# Ribosome maturation protein SBDS (SBDS), Gallus gallus

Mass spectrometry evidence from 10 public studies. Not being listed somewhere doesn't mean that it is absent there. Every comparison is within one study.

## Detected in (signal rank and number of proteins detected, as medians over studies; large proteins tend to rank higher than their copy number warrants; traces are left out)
liver	#810 of 5300 (1 study)
DF-1 cells (Gallus gallus with Infectious bursal disease virus)	#980 of 2900 (1 study)
DF-1 cells	#980 of 2800 (1 study)
DT40 cells	#1400 of 5100 (2 studies, 1200 to 1600)
embryonic fibroblasts	#1100 of 2300 (1 study)
breast muscle	#840 of 1300 (1 study)
brain	#2000 of 6300 (1 study)
midbrain	#2900 of 5800 (1 study)
bursa of Fabricius (Gallus gallus with Reticuloendotheliosis virus)	#3500 of 5600 (1 study)

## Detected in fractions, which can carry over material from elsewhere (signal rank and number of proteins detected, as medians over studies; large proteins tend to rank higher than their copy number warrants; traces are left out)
DT40 cells, chromatin	#1300 of 5700 (1 study)

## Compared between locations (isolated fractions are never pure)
Gallus gallus embryo cells | migrasomes (collagen) vs cell body | 1.5-fold lower (n=3)
Gallus gallus embryo cells | migrasomes (trypsin) vs cell body | 1.7-fold lower (n=2)